MSH2 – DNA mismatch repair protein in Sus scrofa

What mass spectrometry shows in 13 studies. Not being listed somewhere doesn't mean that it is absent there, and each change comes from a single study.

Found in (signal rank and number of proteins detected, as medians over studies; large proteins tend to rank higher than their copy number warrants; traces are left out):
granulosa cells: no. 490 of 3700 (2 studies, 380 to 610)
oocytes: no. 660 of 1700 (1 study)
endometrium: no. 1300 of 5100 (1 study)
peripheral blood mononuclear cells: no. 1000 of 2800 (1 study)
pancreatic ductal organoids: no. 2000 of 8300 (1 study)
lung: no. 2800 of 6100 (1 study)
ileum: no. 2200 of 3300 (1 study)
pancreas: no. 3100 of 6500 (2 studies, 1300 to 4800)
liver: no. 2900 of 5600 (1 study)
anterior pituitary cells: no. 3100 of 6400 (1 study)

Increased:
6 months vs 0 months old, small-body Lijiang pigs, in longissimus dorsi muscle of small-body Lijiang pigs: 1.6-fold (n=3)

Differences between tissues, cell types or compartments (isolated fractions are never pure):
jejunum vs proximal colon, in gastrointestinal mucus of adult pig: 1.3-fold lower (n=3)